# Steroid receptor RNA activator 1 (SRA1), Sus scrofa [A0A8W4F9K1]

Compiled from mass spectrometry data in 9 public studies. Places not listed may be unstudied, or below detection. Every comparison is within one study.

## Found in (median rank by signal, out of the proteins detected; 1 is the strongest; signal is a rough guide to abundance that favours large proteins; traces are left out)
- pancreatic ductal organoids  rank 2200 of 8300 (1 study)
- pancreas  rank 2100 of 6500 (2 studies, 1900 to 2300)
- skeletal muscle  rank 1600 of 3000 (1 study)
- granulosa cells  rank 2600 of 4300 (1 study)
- caudate nucleus  rank 2900 of 5100 (1 study)
- lung  rank 3400 of 6100 (1 study)
- right atrium  rank 3200 of 5200 (1 study)
- right ventricle  rank 3300 of 5000 (1 study)
- left atrium  rank 3300 of 5200 (1 study)
- left ventricle  rank 3400 of 5000 (1 study)

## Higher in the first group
- longissimus dorsi muscle of large-body Lijiang pigs; 6 months vs 0 months old, large-body Lijiang pigs: 1.6-fold (n=3)
- longissimus dorsi muscle of small-body Lijiang pigs; 6 months vs 0 months old, small-body Lijiang pigs: 1.9-fold (n=3)